**Putative NADPH--cytochrome P450 reductase (C4B63_6g139), Trypanosoma cruzi**

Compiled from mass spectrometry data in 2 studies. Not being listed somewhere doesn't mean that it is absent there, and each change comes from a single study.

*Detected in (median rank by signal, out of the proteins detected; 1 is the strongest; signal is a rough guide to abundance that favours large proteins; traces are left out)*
trypomastigotes  rank 790 of 2300 (1 study)
cultured cells  rank 1600 of 3200 (1 study)

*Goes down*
metacyclic trypomastigotes vs epimastigotes [Trypanosoma cruzi Sylvio X10 metacyclic trypomastigotes purified from culture vs Trypanosoma cruzi Sylvio X10 epimastigotes from axenic culture]: 4.8x (n=4)
amastigotes vs epimastigotes [Trypanosoma cruzi Sylvio X10 amastigotes purified from infected H9-C2 cardiomyocyte cultures vs Trypanosoma cruzi Sylvio X10 epimastigotes from axenic culture]: 4.3x (n=4)
cell-derived trypomastigotes vs epimastigotes [Trypanosoma cruzi Sylvio X10 cell culture-derived trypomastigotes from infected H9-C2 cardiomyocyte cultures vs Trypanosoma cruzi Sylvio X10 epimastigotes from axenic culture]: 1.4x (n=4)